Title: Anks1, Ankyrin repeat and SAM domain containing 1, Mus musculus

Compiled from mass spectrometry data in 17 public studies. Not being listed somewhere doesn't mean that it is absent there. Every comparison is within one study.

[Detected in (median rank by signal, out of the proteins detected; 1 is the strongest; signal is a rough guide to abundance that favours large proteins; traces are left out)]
- bone marrow inflammatory monocytes [#2400 of 6700 (1 study)]
- striatum [#3100 of 7800 (1 study)]
- somites [#3200 of 7500 (1 study)]
- intestine [#2500 of 4500 (1 study)]
- anterior presomitic mesoderm [#3600 of 7500 (1 study)]
- posterior presomitic mesoderm [#3600 of 7400 (1 study)]
- ML-1 cells [#3500 of 7100 (1 study)]
- hippocampus [#3700 of 8000 (2 studies, 3400 to 4100)]
- B cells [#3600 of 7500 (1 study)]
- bone marrow-derived macrophages [#3500 of 6200 (2 studies, 3100 to 4000)]
- colon [#4000 of 7500 (1 study)]
- embryonic fibroblasts [#4600 of 7700 (1 study)]
- thalamus [#4900 of 8800 (1 study)]
- Th2 cells [#4600 of 7100 (1 study)]
- fibroblasts [#5100 of 7900 (1 study)]

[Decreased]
- bleomycin-induced fibrosis at day 28 vs healthy day 0 [lung tissue of mice]: 1.6-fold (n=4)

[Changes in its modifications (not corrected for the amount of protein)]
- S642 phosphorylation (A0A3B2WAQ7): 450 mOsm/l medium vs 350 mOsm/l control, both at 37 °C [quiescent primary lung fibroblasts from mice, grown to confluence in culture]: 1.4-fold higher (n=2)
- S658 phosphorylation (A0A3B2WAQ7): 450 mOsm/l medium vs 350 mOsm/l control, both at 37 °C [quiescent primary lung fibroblasts from mice, grown to confluence in culture]: 1.4-fold higher (n=2)
- S882 phosphorylation (A0A3B2WAQ7): 450 mOsm/l medium vs 350 mOsm/l control, both at 37 °C [quiescent primary lung fibroblasts from mice, grown to confluence in culture]: 1.3-fold higher (n=2)
- S882 phosphorylation (A0A3B2WAQ7): 32 °C vs 37 °C, both in 350 mOsm/l medium [quiescent primary lung fibroblasts from mice, grown to confluence in culture]: 1.4-fold lower (n=2)